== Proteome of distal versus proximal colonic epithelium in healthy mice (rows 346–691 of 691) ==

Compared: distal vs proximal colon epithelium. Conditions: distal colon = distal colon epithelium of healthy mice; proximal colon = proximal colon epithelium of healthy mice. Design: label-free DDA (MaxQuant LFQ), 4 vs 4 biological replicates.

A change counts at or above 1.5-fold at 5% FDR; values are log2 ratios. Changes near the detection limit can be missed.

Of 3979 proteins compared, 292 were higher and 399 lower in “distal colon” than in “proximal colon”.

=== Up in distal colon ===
Smpdl3a (Cyclic GMP-AMP phosphodiesterase SMPDL3A): +0.9, 4/4 agree, q=9e-05; Gbp2 (Guanylate-binding protein 2): +0.9, 4/4 agree, q=6e-05; Lta4h (Leukotriene A-4 hydrolase): +0.9, 4/4 agree, q=5e-05; Upp1 (Uridine phosphorylase 1): +0.9, 3/3 agree, q=0.006; Itgav (Integrin alpha-V): +0.9, 4/4 agree, q=5e-05; Bcs1l (Mitochondrial chaperone BCS1): +0.9, 2/2 agree, q=0.01; St6gal1 (Beta-galactoside alpha-2,6-sialyltransferase 1): +0.9, 2/2 agree, q=0.02; Fbn1 (Fibrillin-1): +0.9, 4/4 agree, q=6e-05; Vcan (Versican core protein): +0.9, 4/4 agree, q=8e-05; Col3a1 (Collagen alpha-1(III) chain): +0.9, 4/4 agree, q=0.0004; Capn2 (Calpain-2 catalytic subunit): +0.8, 4/4 agree, q=0.0002; Sfxn3 (Sideroflexin-3): +0.8, 4/4 agree, q=0.0003; Ppt2 (Lysosomal thioesterase PPT2): +0.8, 4/4 agree, q=0.001; Actg2 (Actin, gamma-enteric smooth muscle): +0.8, 4/4 agree, q=0.0001; Gsdmc3 (Gasdermin-C3): +0.8, 2/2 agree, q=0.006; Enpp3 (Ectonucleotide pyrophosphatase/phosphodiesterase family member 3): +0.8, 4/4 agree, q=0.0007; Tln1 (Talin-1): +0.8, 4/4 agree, q=1e-05; Pter (N-acetyltaurine hydrolase): +0.8, 4/4 agree, q=0.0003; Col14a1 (Collagen alpha-1(XIV) chain): +0.8, 4/4 agree, q=0.0003; Pfkm (ATP-dependent 6-phosphofructokinase, muscle type): +0.8, 4/4 agree, q=0.0003; Camk2g (Calcium/calmodulin-dependent protein kinase type II subunit gamma): +0.8, 4/4 agree, q=0.0002; Ppp2r5e (Serine/threonine-protein phosphatase 2A 56 kDa regulatory subunit epsilon isoform): +0.8, 4/4 agree, q=0.0003; Cnn1 (Calponin-1): +0.8, 4/4 agree, q=0.001; Siae (Sialate O-acetylesterase): +0.8, 4/4 agree, q=0.0001.
Sbf1 (Myotubularin-related protein 5): +0.8, 2/2 agree, q=0.01; Gstm5 (Glutathione S-transferase Mu 5): +0.8, 4/4 agree, q=0.0003; Mvd (Diphosphomevalonate decarboxylase): +0.8, 4/4 agree, q=0.001; Pdcd10 (Programmed cell death protein 10): +0.8, 4/4 agree, q=0.001; Prkacb (cAMP-dependent protein kinase catalytic subunit beta): +0.8, 4/4 agree, q=0.0003; Pygb (Glycogen phosphorylase, brain form): +0.8, 4/4 agree, q=0.0001; Cad (Multifunctional protein CAD): +0.8, 4/4 agree, q=0.001; Akt1 (RAC-alpha serine/threonine-protein kinase): +0.8, 4/4 agree, q=0.002; Col6a5 (Collagen alpha-5(VI) chain): +0.8, 4/4 agree, q=0.03; Lims2 (LIM and senescent cell antigen-like-containing domain protein 2): +0.8, 4/4 agree, q=6e-05; Cd81 (CD81 antigen): +0.8, 4/4 agree, q=0.0001; Tagln (Transgelin): +0.8, 4/4 agree, q=6e-05; Ptp4a2 (Protein tyrosine phosphatase type IVA 2): +0.8, 4/4 agree, q=0.0004; Ehd2 (EH domain-containing protein 2): +0.8, 4/4 agree, q=6e-05; Pxdn (Peroxidasin homolog): +0.8, 4/4 agree, q=0.0004; Hdac2 (Histone deacetylase 2): +0.8, 4/4 agree, q=0.0005; Rbp2 (Retinol-binding protein 2): +0.8, 4/4 agree, q=0.003; Actn1 (Alpha-actinin-1): +0.8, 4/4 agree, q=1e-05; Pde5a (cGMP-specific 3',5'-cyclic phosphodiesterase): +0.7, 4/4 agree, q=0.0005; Glb1 (Beta-galactosidase): +0.7, 4/4 agree, q=0.0002; Gsn (Gelsolin): +0.7, 4/4 agree, q=3e-05; Slc6a14 (Sodium- and chloride-dependent neutral and basic amino acid transporter B(0+)): +0.7, 4/4 agree, q=0.0003; Paics (Bifunctional phosphoribosylaminoimidazole carboxylase/phosphoribosylaminoimidazole succinocarboxamide synthetase): +0.7, 4/4 agree, q=0.0001; Pfkp (ATP-dependent 6-phosphofructokinase, platelet type): +0.7, 4/4 agree, q=0.0001.
Hspb1 (Heat shock protein beta-1): +0.7, 4/4 agree, q=3e-05; Cox7a1 (Cytochrome c oxidase subunit 7A1, mitochondrial): +0.7, 4/4 agree, q=0.0009; Ltbp4 (Latent-transforming growth factor beta-binding protein 4): +0.7, 4/4 agree, q=0.0001; Dmd (Dystrophin): +0.7, 4/4 agree, q=5e-05; Mical1 ([F-actin]-monooxygenase MICAL1): +0.7, 4/4 agree, q=0.0005; Nt5c3a (Cytosolic 5'-nucleotidase 3A): +0.7, 4/4 agree, q=9e-05; Flna (Filamin-A): +0.7, 4/4 agree, q=2e-05; Gbe1 (1,4-alpha-glucan-branching enzyme): +0.7, 4/4 agree, q=0.0002; Fabp4 (Fatty acid-binding protein, adipocyte): +0.7, 4/4 agree, q=0.007; Cdc23 (Cell division cycle protein 23 homolog): +0.7, 2/2 agree, q=0.02; Ilk (Scaffold protein ILK): +0.7, 4/4 agree, q=3e-05; Pdcd4 (Programmed cell death protein 4): +0.7, 4/4 agree, q=0.0003; Mpc2 (Mitochondrial pyruvate carrier 2): +0.7, 4/4 agree, q=0.0005; Plgrkt (Plasminogen receptor (KT)): +0.7, 4/4 agree, q=0.006; Fasn (Fatty acid synthase): +0.7, 4/4 agree, q=0.0008; Itga3 (Integrin alpha-3): +0.7, 4/4 agree, q=6e-05; Sorbs2 (Sorbin and SH3 domain-containing protein 2): +0.7, 4/4 agree, q=0.0003; Des (Desmin): +0.7, 4/4 agree, q=8e-05; Pdk2 ([Pyruvate dehydrogenase (acetyl-transferring)] kinase isozyme 2, mitochondrial): +0.7, 4/4 agree, q=0.005; Serpinb1a (Leukocyte elastase inhibitor A): +0.7, 4/4 agree, q=6e-05; Lama2 (Laminin subunit alpha-2): +0.7, 4/4 agree, q=9e-05; Crip1 (Cysteine-rich protein 1): +0.7, 4/4 agree, q=0.0001; Scrn1 (Secernin-1): +0.7, 4/4 agree, q=0.0004; Idi1 (Isopentenyl-diphosphate Delta-isomerase 1): +0.7, 4/4 agree, q=0.0004.
Bckdk (Branched-chain alpha-ketoacid dehydrogenase kinase): +0.7, 4/4 agree, q=0.0004; Capn5 (Calpain-5): +0.7, 4/4 agree, q=0.002; Hspa2 (Heat shock-related 70 kDa protein 2): +0.7, 4/4 agree, q=9e-05; Hspb8 (Heat shock protein beta-8): +0.7, 4/4 agree, q=0.002; Cnnm4 (Metal transporter CNNM4): +0.7, 4/4 agree, q=0.003; Gcdh (Glutaryl-CoA dehydrogenase, mitochondrial): +0.7, 4/4 agree, q=0.0009; Aspn (Asporin): +0.7, 4/4 agree, q=0.0002; Srgap2 (SLIT-ROBO Rho GTPase-activating protein 2): +0.7, 2/2 agree, q=0.04; Pla2g10 (Group 10 secretory phospholipase A2): +0.7, 3/3 agree, q=0.005; Rab25 (Ras-related protein Rab-25): +0.7, 4/4 agree, q=0.002; Pdk1 ([Pyruvate dehydrogenase (acetyl-transferring)] kinase isozyme 1, mitochondrial): +0.7, 4/4 agree, q=0.0007; Nop58 (Nucleolar protein 58): +0.7, 4/4 agree, q=0.003; Ppp1r14a (Protein phosphatase 1 regulatory subunit 14A): +0.7, 4/4 agree, q=0.0009; Mapk14 (Mitogen-activated protein kinase 14): +0.7, 4/4 agree, q=0.0004; Ctsc (Dipeptidyl peptidase 1): +0.7, 4/4 agree, q=0.0001; Rrm1 (Ribonucleoside-diphosphate reductase large subunit): +0.7, 4/4 agree, q=0.006; Pdlim7 (PDZ and LIM domain protein 7): +0.7, 4/4 agree, q=5e-05; Acp2 (Lysosomal acid phosphatase): +0.7, 4/4 agree, q=0.001; Cul4a (Cullin-4A): +0.7, 4/4 agree, q=0.004; Gpx3 (Glutathione peroxidase 3): +0.7, 4/4 agree, q=0.0002; Hspa1a (Heat shock 70 kDa protein 1A): +0.7, 4/4 agree, q=0.0004; Dcps (m7GpppX diphosphatase): +0.7, 4/4 agree, q=0.0006; Map3k20 (Mitogen-activated protein kinase kinase kinase 20): +0.7, 4/4 agree, q=0.0004; Comtd1 (Catechol O-methyltransferase domain-containing protein 1): +0.7, 4/4 agree, q=0.003.
Gstm2 (Glutathione S-transferase Mu 2): +0.7, 4/4 agree, q=9e-05; Anxa2 (Annexin A2): +0.7, 4/4 agree, q=0.0001; Sntb2 (Beta-2-syntrophin): +0.7, 4/4 agree, q=0.0006; Dglucy (D-glutamate cyclase, mitochondrial): +0.7, 4/4 agree, q=0.004; Afg1l (AFG1-like ATPase): +0.7, 3/3 agree, q=0.01; Rsu1 (Ras suppressor protein 1): +0.7, 4/4 agree, q=0.0004; H4c1 (Histone H4): +0.6, 4/4 agree, q=0.0007; Nae1 (NEDD8-activating enzyme E1 regulatory subunit): +0.6, 4/4 agree, q=0.0009; Prcp (Lysosomal Pro-X carboxypeptidase): +0.6, 4/4 agree, q=0.004; Acat2 (Acetyl-CoA acetyltransferase, cytosolic): +0.6, 4/4 agree, q=0.0006; Xrcc5 (X-ray repair cross-complementing protein 5): +0.6, 4/4 agree, q=0.003; Ecm1 (Extracellular matrix protein 1): +0.6, 4/4 agree, q=0.005; Prkg1 (cGMP-dependent protein kinase 1): +0.6, 4/4 agree, q=0.001; Angptl2 (Angiopoietin-related protein 2): +0.6, 2/2 agree, q=0.01; Col12a1 (Collagen alpha-1(XII) chain): +0.6, 4/4 agree, q=0.0002; Nans (N-acetylneuraminate-9-phosphate synthase): +0.6, 4/4 agree, q=0.0003; Gsta3 (Glutathione S-transferase A3): +0.6, 4/4 agree, q=0.0002; Iqgap1 (Ras GTPase-activating-like protein IQGAP1): +0.6, 4/4 agree, q=0.0004; Anxa13 (Annexin A13): +0.6, 4/4 agree, q=0.01; Commd2 (COMM domain-containing protein 2): +0.6, 4/4 agree, q=0.003; Cul2 (Cullin-2): +0.6, 4/4 agree, q=0.01; Cul5 (Cullin-5): +0.6, 4/4 agree, q=0.004; Fdps (Farnesyl pyrophosphate synthase): +0.6, 4/4 agree, q=0.0002; Lemd2 (LEM domain-containing protein 2): +0.6, 2/2 agree, q=0.03.
Gstt1 (Glutathione S-transferase theta-1): +0.6, 4/4 agree, q=0.0005; Hspb6 (Heat shock protein beta-6): +0.6, 4/4 agree, q=0.003; Cfl2 (Cofilin-2): +0.6, 4/4 agree, q=0.0005; Esyt1 (Extended synaptotagmin-1): +0.6, 4/4 agree, q=0.0007; Ncald (Neurocalcin-delta): +0.6, 4/4 agree, q=0.002; Dkc1 (H/ACA ribonucleoprotein complex subunit DKC1): +0.6, 4/4 agree, q=0.001; Pecam1 (Platelet endothelial cell adhesion molecule): +0.6, 4/4 agree, q=0.003; Umps (Uridine 5'-monophosphate synthase): +0.6, 4/4 agree, q=0.0008; Flot1 (Flotillin-1): +0.6, 4/4 agree, q=0.0008; Tnc (Tenascin): +0.6, 4/4 agree, q=0.004; Klk1 (Kallikrein-1): +0.6, 4/4 agree, q=0.01; Eml1 (Echinoderm microtubule-associated protein-like 1): +0.6, 4/4 agree, q=0.0002; Ptpa (Serine/threonine-protein phosphatase 2A activator): +0.6, 4/4 agree, q=0.0006; Hao2 (2-Hydroxyacid oxidase 2): +0.6, 4/4 agree, q=0.002; Nop56 (Nucleolar protein 56): +0.6, 4/4 agree, q=0.009; Entpd1 (Ectonucleoside triphosphate diphosphohydrolase 1): +0.6, 4/4 agree, q=0.001; Vcl (Vinculin): +0.6, 4/4 agree, q=8e-05; Hook3 (Protein Hook homolog 3): +0.6, 4/4 agree, q=0.01; Cs (Citrate synthase, mitochondrial): +0.6, 4/4 agree, q=0.002; Brox (BRO1 domain-containing protein BROX): +0.6, 4/4 agree, q=0.003; Ctps2 (CTP synthase 2): +0.6, 4/4 agree, q=0.001; Gstm7 (Glutathione S-transferase Mu 7): +0.6, 4/4 agree, q=0.002; Col4a1 (Collagen alpha-1(IV) chain): +0.6, 4/4 agree, q=0.0006; Ecpas (Proteasome adapter and scaffold protein ECM29): +0.6, 4/4 agree, q=0.002.
Enah (Protein enabled homolog): +0.6, 4/4 agree, q=0.0007; Tgm2 (Protein-glutamine gamma-glutamyltransferase 2): +0.6, 4/4 agree, q=9e-05.

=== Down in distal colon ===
Arfgap3 (ADP-ribosylation factor GTPase-activating protein 3): -1.0, 4/4 agree, q=2e-05; Sult1c2 (Sulfotransferase 1C2): -1.0, 4/4 agree, q=5e-05; Stx5 (Syntaxin-5): -1.0, 2/2 agree, q=0.003; Anks4b (Ankyrin repeat and SAM domain-containing protein 4B): -1.0, 4/4 agree, q=5e-05; Cpd (Carboxypeptidase D): -1.0, 4/4 agree, q=0.0001; Nucb2 (Nucleobindin-2): -1.0, 4/4 agree, q=0.0003; Pde2a (cGMP-dependent 3',5'-cyclic phosphodiesterase): -1.0, 4/4 agree, q=0.0008; Lasp1 (LIM and SH3 domain protein 1): -1.0, 4/4 agree, q=2e-05; Guk1 (Guanylate kinase): -1.0, 4/4 agree, q=0.0007; Snx7 (Sorting nexin-7): -1.0, 4/4 agree, q=0.0002; Ca13 (Carbonic anhydrase 13): -1.0, 4/4 agree, q=0.0006; Stam2 (Signal transducing adapter molecule 2): -1.0, 4/4 agree, q=0.0002; Nqo1 (NAD(P)H dehydrogenase [quinone] 1): -1.0, 4/4 agree, q=5e-05; Muc2 (Mucin-2): -1.0, 4/4 agree, q=0.004; P4hb (Protein disulfide-isomerase): -0.9, 4/4 agree, q=5e-05; Hmga1 (High mobility group protein HMG-I/HMG-Y): -0.9, 4/4 agree, q=0.0008; Cisd3 (CDGSH iron-sulfur domain-containing protein 3, mitochondrial): -0.9, 4/4 agree, q=0.0001; Calb2 (Calretinin): -0.9, 4/4 agree, q=0.0002; Arfgap1 (ADP-ribosylation factor GTPase-activating protein 1): -0.9, 4/4 agree, q=0.0003; Pdia5 (Protein disulfide-isomerase A5): -0.9, 4/4 agree, q=0.0004; Pdia6 (Protein disulfide-isomerase A6): -0.9, 4/4 agree, q=0.0002; Gorasp2 (Golgi reassembly-stacking protein 2): -0.9, 4/4 agree, q=0.0003; Chgb (Secretogranin-1): -0.9, 4/4 agree, q=0.003; Pcp4 (Calmodulin regulator protein PCP4): -0.9, 2/2 agree, q=0.01; Fam83h (Protein FAM83H): -0.9, 4/4 agree, q=0.001; Clint1 (Clathrin interactor 1): -0.9, 4/4 agree, q=4e-05; Prrc1 (Protein PRRC1): -0.9, 4/4 agree, q=0.0004; Golph3 (Golgi phosphoprotein 3): -0.9, 4/4 agree, q=0.0003.
Ethe1 (Persulfide dioxygenase ETHE1, mitochondrial): -0.9, 4/4 agree, q=1e-05; Mia2 (Melanoma inhibitory activity protein 2): -0.9, 4/4 agree, q=0.0003; Shtn1 (Shootin-1): -0.9, 4/4 agree, q=0.0002; Hmgcl (Hydroxymethylglutaryl-CoA lyase, mitochondrial): -0.9, 4/4 agree, q=1e-05; Sult1a1 (Sulfotransferase 1A1): -0.9, 4/4 agree, q=0.0001; Gorasp1 (Golgi reassembly-stacking protein 1): -0.9, 4/4 agree, q=9e-05; Acbd3 (Golgi resident protein GCP60): -0.9, 4/4 agree, q=0.0003; Ddi2 (Protein DDI1 homolog 2): -0.9, 4/4 agree, q=8e-05; Aamdc (Mth938 domain-containing protein): -0.9, 4/4 agree, q=0.0002; Scp2 (Sterol carrier protein 2): -0.9, 4/4 agree, q=2e-05; Trim2 (Tripartite motif-containing protein 2): -0.9, 4/4 agree, q=9e-05; Isoc2a (Isochorismatase domain-containing protein 2A): -0.9, 4/4 agree, q=0.0002; Map7 (Ensconsin): -0.9, 4/4 agree, q=0.0002; Sgf29 (SAGA-associated factor 29): -0.9, 4/4 agree, q=0.0004; Prrc2c (Protein PRRC2C): -0.9, 4/4 agree, q=0.0002; Nufip2 (FMR1-interacting protein NUFIP2): -0.8, 2/2 agree, q=0.005; Rbp4 (Retinol-binding protein 4): -0.8, 4/4 agree, q=0.0006; Cd2ap (CD2-associated protein): -0.8, 4/4 agree, q=6e-05; Akr1c18 (Aldo-keto reductase family 1 member C18): -0.8, 4/4 agree, q=0.0003; Ktn1 (Kinectin): -0.8, 4/4 agree, q=9e-05; Pbld1 (Phenazine biosynthesis-like domain-containing protein 1): -0.8, 4/4 agree, q=0.0008; Srxn1 (Sulfiredoxin-1): -0.8, 4/4 agree, q=0.0003; Pnpo (Pyridoxine-5'-phosphate oxidase): -0.8, 4/4 agree, q=0.0002; Tm9sf3 (Transmembrane 9 superfamily member 3): -0.8, 4/4 agree, q=0.003; Creld2 (Protein disulfide isomerase Creld2): -0.8, 4/4 agree, q=0.0005; Ugt1a7 (UDP-glucuronosyltransferase 1A7): -0.8, 4/4 agree, q=0.002; Hook1 (Protein Hook homolog 1): -0.8, 3/3 agree, q=0.02; Larp1 (La-related protein 1): -0.8, 4/4 agree, q=0.002.
Lgals9 (Galectin-9): -0.8, 4/4 agree, q=0.0003; Cog3 (Conserved oligomeric Golgi complex subunit 3): -0.8, 4/4 agree, q=0.01; Tom1 (Target of Myb1 membrane trafficking protein): -0.8, 4/4 agree, q=0.0007; Sec61a1 (Protein transport protein Sec61 subunit alpha isoform 1): -0.8, 4/4 agree, q=0.0004; Suox (Sulfite oxidase, mitochondrial): -0.8, 4/4 agree, q=8e-05; Prpf3 (U4/U6 small nuclear ribonucleoprotein Prp3): -0.8, 3/3 agree, q=0.0009; Scyl1 (N-terminal kinase-like protein): -0.8, 4/4 agree, q=0.002; Cog2 (Conserved oligomeric Golgi complex subunit 2): -0.8, 4/4 agree, q=0.01; Dtx3l (E3 ubiquitin-protein ligase DTX3L): -0.8, 4/4 agree, q=0.001; Prpsap1 (Phosphoribosyl pyrophosphate synthase-associated protein 1): -0.8, 4/4 agree, q=0.0003; Prodh (Proline dehydrogenase 1, mitochondrial): -0.8, 4/4 agree, q=0.009; Epx (Eosinophil peroxidase): -0.8, 2/2 agree, q=0.02; Kcmf1 (E3 ubiquitin-protein ligase KCMF1): -0.8, 4/4 agree, q=0.0003; Sec31a (Protein transport protein Sec31A): -0.8, 4/4 agree, q=9e-05; Asns (Asparagine synthetase [glutamine-hydrolyzing]): -0.8, 4/4 agree, q=0.002; Son (Protein SON): -0.8, 4/4 agree, q=0.0002; Manf (Mesencephalic astrocyte-derived neurotrophic factor): -0.8, 4/4 agree, q=0.0009; Ybx1 (Y-box-binding protein 1): -0.8, 4/4 agree, q=0.0001; Ubap2 (Ubiquitin-associated protein 2): -0.8, 4/4 agree, q=0.001; Os9 (Protein OS-9): -0.8, 3/3 agree, q=0.005; Hyou1 (Hypoxia up-regulated protein 1): -0.8, 4/4 agree, q=0.0005; Vat1l (Synaptic vesicle membrane protein VAT-1 homolog-like): -0.8, 4/4 agree, q=0.001; Ppa2 (Inorganic pyrophosphatase 2, mitochondrial): -0.8, 4/4 agree, q=0.0001; Hspa5 (Endoplasmic reticulum chaperone BiP): -0.8, 4/4 agree, q=0.0004; Sdf2l1 (Stromal cell-derived factor 2-like protein 1): -0.8, 4/4 agree, q=0.001; Arcn1 (Coatomer subunit delta): -0.8, 4/4 agree, q=5e-05; Mtdh (Protein LYRIC): -0.8, 4/4 agree, q=0.0002; Stt3a (Dolichyl-diphosphooligosaccharide--protein glycosyltransferase subunit STT3A): -0.8, 4/4 agree, q=0.002.
Lgmn (Legumain): -0.8, 4/4 agree, q=0.0002; Rbm47 (RNA-binding protein 47): -0.8, 4/4 agree, q=0.0006; Fth1 (Ferritin heavy chain): -0.8, 4/4 agree, q=8e-05; Sec23b (Protein transport protein Sec23B): -0.8, 4/4 agree, q=9e-05; Arfgap2 (ADP-ribosylation factor GTPase-activating protein 2): -0.8, 4/4 agree, q=0.0006; Nucb1 (Nucleobindin-1): -0.8, 4/4 agree, q=0.0003; Dnajc3 (DnaJ homolog subfamily C member 3): -0.8, 4/4 agree, q=0.0002; Cox16 (Cytochrome c oxidase assembly protein COX16 homolog, mitochondrial): -0.8, 2/2 agree, q=0.007; Zbtb7b (Zinc finger and BTB domain-containing protein 7B): -0.7, 3/3 agree, q=0.002; Gsta4 (Glutathione S-transferase A4): -0.7, 4/4 agree, q=0.0001; Mindy1 (Ubiquitin carboxyl-terminal hydrolase MINDY-1): -0.7, 4/4 agree, q=0.0005; Hsdl2 (Hydroxysteroid dehydrogenase-like protein 2): -0.7, 4/4 agree, q=0.0002; Agfg2 (Arf-GAP domain and FG repeat-containing protein 2): -0.7, 3/3 agree, q=0.003; Entpd5 (Ectonucleoside triphosphate diphosphohydrolase 5): -0.7, 4/4 agree, q=0.003; Ranbp2 (E3 SUMO-protein ligase RanBP2): -0.7, 4/4 agree, q=0.005; Erbin (Erbin): -0.7, 4/4 agree, q=0.0001; Caprin1 (Caprin-1): -0.7, 4/4 agree, q=0.0001; Ubap2l (Ubiquitin-associated protein 2-like): -0.7, 4/4 agree, q=0.0003; Mcfd2 (Multiple coagulation factor deficiency protein 2 homolog): -0.7, 4/4 agree, q=0.002; Srrm1 (Serine/arginine repetitive matrix protein 1): -0.7, 4/4 agree, q=0.0005; Fkbp15 (FK506-binding protein 15): -0.7, 4/4 agree, q=0.0008; Usp47 (Ubiquitin carboxyl-terminal hydrolase 47): -0.7, 4/4 agree, q=0.005; Pdia3 (Protein disulfide-isomerase A3): -0.7, 4/4 agree, q=0.0007; Pcyt1a (Choline-phosphate cytidylyltransferase A): -0.7, 4/4 agree, q=0.0001; Tnks1bp1 (182 kDa tankyrase-1-binding protein): -0.7, 4/4 agree, q=8e-05; Sqstm1 (Sequestosome-1): -0.7, 4/4 agree, q=0.008; Coa3 (Cytochrome c oxidase assembly factor 3 homolog, mitochondrial): -0.7, 4/4 agree, q=0.007; Stk10 (Serine/threonine-protein kinase 10): -0.7, 4/4 agree, q=0.0005.
Atxn2l (Ataxin-2-like protein): -0.7, 4/4 agree, q=0.0002; Rtf2 (Replication termination factor 2): -0.7, 2/2 agree, q=0.03; Akap12 (A-kinase anchor protein 12): -0.7, 4/4 agree, q=0.0002; Rnf114 (E3 ubiquitin-protein ligase RNF114): -0.7, 4/4 agree, q=0.0008; Ugt2a3/Ugt2a1/Ugt2a2 (UDP-glucuronosyltransferase 2A3): -0.7, 3/3 agree, q=0.02; Acox1 (Peroxisomal acyl-coenzyme A oxidase 1): -0.7, 4/4 agree, q=0.01; Numb (Protein numb homolog): -0.7, 4/4 agree, q=0.0005; Fam107b (Protein FAM107B): -0.7, 4/4 agree, q=0.0006; Dennd4c (DENN domain-containing protein 4C): -0.7, 4/4 agree, q=0.006; Mbd3 (Methyl-CpG-binding domain protein 3): -0.7, 2/2 agree, q=0.02; Ociad2 (OCIA domain-containing protein 2): -0.7, 4/4 agree, q=5e-05; Uaca (Uveal autoantigen with coiled-coil domains and ankyrin repeats): -0.7, 4/4 agree, q=0.001; Fabp5 (Fatty acid-binding protein 5): -0.7, 4/4 agree, q=0.0002; Txndc12 (Thioredoxin domain-containing protein 12): -0.7, 4/4 agree, q=0.0002; Cdv3 (Protein CDV3): -0.7, 4/4 agree, q=0.0006; Myo1b (Unconventional myosin-Ib): -0.7, 4/4 agree, q=0.01; Krt7 (Keratin, type II cytoskeletal 7): -0.7, 4/4 agree, q=0.0006; Ush1c (Harmonin): -0.7, 4/4 agree, q=0.002; Gripap1 (GRIP1-associated protein 1): -0.7, 4/4 agree, q=0.005; G3bp1 (Ras GTPase-activating protein-binding protein 1): -0.7, 4/4 agree, q=0.0001; Dbnl (Drebrin-like protein): -0.7, 4/4 agree, q=0.0002; Acaa1a (3-ketoacyl-CoA thiolase A, peroxisomal): -0.7, 4/4 agree, q=5e-05; Scgn (Secretagogin): -0.7, 4/4 agree, q=0.0006; Pcsk1 (Neuroendocrine convertase 1): -0.7, 4/4 agree, q=0.005; Pof1b (Protein POF1B): -0.7, 4/4 agree, q=0.0004; Myo18a (Unconventional myosin-XVIIIa): -0.7, 4/4 agree, q=0.005; Fam20b (Glycosaminoglycan xylosylkinase): -0.7, 3/3 agree, q=0.01; Kpna2 (Importin subunit alpha-1): -0.7, 4/4 agree, q=0.0004.
Mogs (Mannosyl-oligosaccharide glucosidase): -0.7, 4/4 agree, q=0.004; Ssr1 (Translocon-associated protein subunit alpha): -0.7, 4/4 agree, q=0.0006; Plaat3 (Phospholipase A and acyltransferase 3): -0.7, 4/4 agree, q=0.01; Tmed4 (Transmembrane emp24 domain-containing protein 4): -0.7, 4/4 agree, q=0.0003; Tm9sf2 (Transmembrane 9 superfamily member 2): -0.7, 4/4 agree, q=0.0006; Slc12a2 (Solute carrier family 12 member 2): -0.7, 4/4 agree, q=0.0006; Lman1 (Protein ERGIC-53): -0.7, 4/4 agree, q=0.002; Ceacam1 (Cell adhesion molecule CEACAM1): -0.7, 4/4 agree, q=0.0006; Snx4 (Sorting nexin-4): -0.7, 4/4 agree, q=0.001; Isoc2b (Isochorismatase domain-containing protein 2B): -0.7, 4/4 agree, q=0.004; Numa1 (Nuclear mitotic apparatus protein 1): -0.7, 4/4 agree, q=9e-05; Aspscr1 (Tether containing UBX domain for GLUT4): -0.6, 4/4 agree, q=0.0006; Epb41l1 (Band 4.1-like protein 1): -0.6, 4/4 agree, q=0.001; Ak4 (Adenylate kinase 4, mitochondrial): -0.6, 4/4 agree, q=0.002; Tjp3 (Tight junction protein ZO-3): -0.6, 4/4 agree, q=0.0003; Hexim1 (Protein HEXIM1): -0.6, 4/4 agree, q=0.0007; Glrx5 (Glutaredoxin-related protein 5, mitochondrial): -0.6, 4/4 agree, q=0.0009; Cog4 (Conserved oligomeric Golgi complex subunit 4): -0.6, 3/3 agree, q=0.006; Ggt5 (Glutathione hydrolase 5 proenzyme): -0.6, 4/4 agree, q=0.0006; Ehhadh (Peroxisomal bifunctional enzyme): -0.6, 4/4 agree, q=0.0008; Slc4a7 (Sodium bicarbonate cotransporter 3): -0.6, 4/4 agree, q=0.003; Calr (Calreticulin): -0.6, 4/4 agree, q=0.0003; Zc3h18 (Zinc finger CCCH domain-containing protein 18): -0.6, 4/4 agree, q=0.0009; Nudt4 (Diphosphoinositol polyphosphate phosphohydrolase 2): -0.6, 4/4 agree, q=0.001; Lgals3bp (Galectin-3-binding protein): -0.6, 4/4 agree, q=0.0006; Ergic1 (Endoplasmic reticulum-Golgi intermediate compartment protein 1): -0.6, 4/4 agree, q=0.0006; Pabpc1 (Polyadenylate-binding protein 1): -0.6, 4/4 agree, q=6e-05; Cmpk2 (UMP-CMP kinase 2, mitochondrial): -0.6, 4/4 agree, q=0.001.
Ech1 (Delta(3,5)-Delta(2,4)-dienoyl-CoA isomerase, mitochondrial): -0.6, 4/4 agree, q=0.0001; Adh5 (Alcohol dehydrogenase class-3): -0.6, 4/4 agree, q=0.0001; Zfpl1 (Zinc finger protein-like 1): -0.6, 3/3 agree, q=0.005; Acaa2 (3-ketoacyl-CoA thiolase, mitochondrial): -0.6, 4/4 agree, q=8e-05; Tmem30a (Cell cycle control protein 50A): -0.6, 2/2 agree, q=0.04; Gigyf2 (GRB10-interacting GYF protein 2): -0.6, 4/4 agree, q=0.002; Gal (Galanin peptides): -0.6, 4/4 agree, q=0.01; Znf638 (Zinc finger protein 638): -0.6, 4/4 agree, q=0.007; Casp1 (Caspase-1): -0.6, 4/4 agree, q=0.0003; Copz1 (Coatomer subunit zeta-1): -0.6, 4/4 agree, q=0.0005; Arhgap27 (Rho GTPase-activating protein 27): -0.6, 4/4 agree, q=0.004; Leo1 (RNA polymerase-associated protein LEO1): -0.6, 2/2 agree, q=0.03; Dnph1 (5-hydroxymethyl-dUMP N-hydrolase): -0.6, 3/3 agree, q=0.03; Atp5if1 (ATPase inhibitor, mitochondrial): -0.6, 4/4 agree, q=0.004; Slc4a4 (Electrogenic sodium bicarbonate cotransporter 1): -0.6, 4/4 agree, q=0.01; Epn1 (Epsin-1): -0.6, 4/4 agree, q=0.0007; Pon2 (Serum paraoxonase/arylesterase 2): -0.6, 4/4 agree, q=0.003; Epb41l3 (Band 4.1-like protein 3): -0.6, 4/4 agree, q=0.0005; Fgl2 (Fibroleukin): -0.6, 3/3 agree, q=0.009; Sqor (Sulfide:quinone oxidoreductase, mitochondrial): -0.6, 4/4 agree, q=0.001; H6pd (GDH/6PGL endoplasmic bifunctional protein): -0.6, 4/4 agree, q=0.01; Ablim1 (Actin-binding LIM protein 1): -0.6, 4/4 agree, q=0.0006; Dclk1 (Serine/threonine-protein kinase DCLK1): -0.6, 4/4 agree, q=0.003; Erlec1 (Endoplasmic reticulum lectin 1): -0.6, 4/4 agree, q=0.003; Hgs (Hepatocyte growth factor-regulated tyrosine kinase substrate): -0.6, 4/4 agree, q=0.0004; Sf3a1 (Splicing factor 3A subunit 1): -0.6, 4/4 agree, q=0.0006; Gipc2 (PDZ domain-containing protein GIPC2): -0.6, 4/4 agree, q=0.0003; Sra1 (Steroid receptor RNA activator 1): -0.6, 4/4 agree, q=0.001.
Ces2c (Acylcarnitine hydrolase): -0.6, 4/4 agree, q=0.003; Nhsl3 (NHS-like protein 3): -0.6, 4/4 agree, q=0.002; Uap1 (UDP-N-acetylhexosamine pyrophosphorylase): -0.6, 4/4 agree, q=0.001; Ctnnd1 (Catenin delta-1): -0.6, 4/4 agree, q=0.0002.